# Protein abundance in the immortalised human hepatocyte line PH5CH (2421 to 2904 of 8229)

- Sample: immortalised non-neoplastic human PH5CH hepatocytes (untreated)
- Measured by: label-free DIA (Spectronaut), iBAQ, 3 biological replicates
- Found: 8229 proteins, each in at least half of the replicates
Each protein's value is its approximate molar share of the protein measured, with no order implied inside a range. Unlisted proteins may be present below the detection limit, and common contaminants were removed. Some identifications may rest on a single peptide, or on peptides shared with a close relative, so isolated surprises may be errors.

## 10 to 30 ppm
- AAAS
- AACS
- AARSD1
- AASS
- ABI1
- ACAD9
- ACADSB
- ACBD6
- ACP2
- ACYP1
- ADA
- ADD3
- ADNP
- AFDN
- AHCTF1
- AKAP8L
- ALDH1A2
- ALDH4A1
- ALG5
- AMDHD2
- AMPD2
- AP2A2
- AP3B1
- APOE
- ARFGAP3
- ARHGEF2
- ARL6IP1
- ARMC1
- ARMC6
- ARRB2
- ATP5IF1
- ATP6V1H
- AUP1
- AURKA
- AURKB
- BCAM
- BCAT2
- BET1
- BLOC1S3
- BNIP1
- BPNT2
- BRD3
- BROX
- BUB1B
- C11orf68
- C19orf53
- C9orf78
- CAB39
- CAMK2D
- CASP3
- CCDC134
- CCDC22
- CD63
- CD9
- CDC123
- CDC20
- CDC27
- CDC42EP2
- CDC42EP3
- CDCA8
- CDK5
- CEPT1
- CERS2
- CFDP1
- CHMP6
- CIAO1
- CLASP1
- CLPB
- CLPP
- CMTR1
- CNBP
- CNIH4
- CNOT1
- CNOT2
- CNOT9
- CNPY3
- COA6
- COMMD2
- COMMD3
- COMMD9
- COPS7B
- COX6B1
- CPNE8
- CPOX
- CRABP2
- CRAT
- CRIP1
- CSNK1D
- CSTF3
- CTBP1
- CTSC
- CTTNBP2NL
- CUL1
- CUL3
- CWF19L1
- CXADR
- DCUN1D1
- DCXR
- DDI2
- DDX41
- DDX50
- DDX54
- DERA
- DHODH
- DHRS7B
- DHX36
- DHX8
- DIAPH3
- DIMT1
- DLGAP5
- DNAJC10
- DNAJC11
- DNTTIP2
- DPP9
- DUSP12
- ECE1
- ECHDC1
- EDIL3
- EFHD1
- EIF2B3
- EIF2B4
- EIF4E2
- EIF4G3
- ELOVL5
- ELP3
- EMC3
- EMC8
- EPN1
- ERAL1
- ERG28
- ERLIN1
- EXOC3
- EXOSC3
- EXOSC5
- EXOSC7
- EXOSC9
- FADS1
- FAH
- FAM136A
- FAM162A
- FAM98A
- FBXL18
- FDFT1
- FKBP14
- FLOT2
- FMC1
- FOXK1
- FSTL1
- FTH1
- FTO
- FYTTD1
- GAA
- GABARAPL1
- GABPA
- GALM
- GAMT
- GAPVD1
- GCDH
- GCHFR
- GCSH
- GEMIN5
- GIGYF2
- GJA1
- GLE1
- GLG1
- GLRX5
- GMDS
- GNA13
- GNE
- GNL2
- GNL3L
- GOLT1B
- GOSR1
- GPN1
- GSKIP
- GTF2B
- GTF3C5
- GUK1
- HAGH
- HDHD5
- HIBCH
- HK2
- HMBS
- HOMER3
- HS1BP3
- HUWE1
- IFI35
- IFITM3
- IGF2R
- IGFBP7
- ILVBL
- IMP3
- IRF2BP2
- ISOC1
- ITGA5
- JUN
- JUP
- KANK2
- KCTD12
- KCTD5
- KDM1A
- KEAP1
- KIFBP
- KIFC1
- KPNA6
- LACTB
- LAMTOR2
- LAMTOR4
- LARP7
- LEO1
- LMAN2L
- LRRC57
- LSG1
- LSM14A
- LSM14B
- LUM
- LUZP1
- M6PR
- MACROH2A2
- MAD1L1
- MAFG
- MAP1S
- MAP7D3
- MARK2
- MAX
- MCAM
- MCRIP1
- MCU
- MEMO1
- MEPCE
- MISP
- MMUT
- MOB4
- MOCS2
- MPG
- MPZL1
- MRGBP
- MRI1
- MRM3
- MRPL20
- MRPL21
- MRPL27
- MRPL34
- MRPL44
- MRPL48
- MRPL55
- MRPS14
- MRPS24
- MRPS31
- MTCH1
- MTFP1
- MTHFD2
- MYO1E
- NAA20
- NAA25
- NAE1
- NBN
- NCBP1
- NCBP3
- NCSTN
- NDC80
- NDRG1
- NDUFAF3
- NDUFAF4
- NDUFB5
- NDUFB6
- NDUFB8
- NDUFC2
- NDUFS7
- NECAP1
- NELFB
- NFS1
- NFYC
- NGDN
- NLE1
- NME3
- NOC3L
- NOL6
- NOP14
- NOP53
- NQO2
- NT5C
- NT5C3A
- NUDT16L1
- NUDT2
- NUSAP1
- OCIAD2
- OGFOD1
- ORC4
- OSBP
- OSGEP
- OTUD6B
- OVCA2
- P3H1
- PAPOLA
- PCYOX1
- PCYT1A
- PCYT1B
- PDCD11
- PDCD2L
- PDP1
- PDS5B
- PEX14
- PHAX
- PHLDB2
- PIP4K2C
- PITHD1
- PKP2
- PLCB3
- PLCG1
- PLEK
- POGLUT1
- POLE4
- POLR1E
- POLR1G
- POLR2A
- POLR2D
- POLR2I
- POMP
- POP7
- PPAN
- PPCS
- PPIE
- PPIL4
- PPM1A
- PPM1B
- PPM1F
- PPP2R1B
- PPP2R2A
- PPP6R3
- PREP
- PRIM1
- PRPF38A
- PRPH
- PRRC2A
- PRXL2A
- PSMB9
- PSME3IP1
- PTBP3
- PTGES2
- PTGFRN
- PTGIS
- PTK7
- PUM1
- PUM3
- PVR
- PWP1
- Q6ZSR9, Uncharacterized protein FLJ45252
- RAB11FIP1
- RAB23
- RAB3GAP2
- RAB5B
- RABAC1
- RABGGTA
- RABL3
- RABL6
- RACGAP1
- RAD18
- RAI14
- RANBP2
- RBFOX2
- RBM26
- RBM28
- RBM34
- RBM42
- RCC1L
- RCL1
- RCN2
- RFWD3
- RGPD8
- RING1
- RIPK2
- RMDN1
- RNF114
- RNF2
- ROCK2
- ROMO1
- RP2
- RPF2
- RPLP0P6
- RPP38
- RTCA
- RTF2
- RTN3
- RTN4IP1
- RUFY1
- S100A16
- SAP30BP
- SARS2
- SCARB2
- SDC1
- SEC16A
- SEC23B
- SEC24B
- SEC24D
- SEC61A2
- SEH1L
- SENP3
- SEPTIN8
- SERF2
- SH3GLB1
- SH3KBP1
- SHMT1
- SHTN1
- SLTM
- SMAP1
- SMARCC1
- SMCHD1
- SMTN
- SNX17
- SNX27
- SNX33
- SPAG7
- SPAG9
- SPIN1
- SPPL2C
- SREK1
- SRP19
- SRPK1
- SRPRA
- SRXN1
- SS18
- STAG2
- STAM
- STIM1
- STK3
- STX12
- STX4
- STX5
- SUGP2
- SUN1
- TACO1
- TARS2
- TARS3
- TATDN1
- TBCC
- TBL1XR1
- TBL3
- TCEA2
- TFB1M
- THOC6
- TMA16
- TMBIM6
- TMED7
- TMEM11
- TMEM123
- TMEM165
- TMEM223
- TMEM256
- TMEM65
- TMX3
- TOLLIP
- TOM1L2
- TP53RK
- TPMT
- TPP1
- TRAM1
- TRAPPC2L
- TRAPPC4
- TRIP12
- TRMT61A
- TRNT1
- TRUB1
- TSPO
- TST
- TXLNG
- UBA3
- UBXN4
- UHRF1
- UNG
- UTRN
- VAMP7
- VPS28
- WDR74
- XAB2
- XPOT
- XRCC1
- YIF1B
- YLPM1
- ZC3H11A
- ZCCHC8
- ZNF326
- ZNF692
- ZNHIT2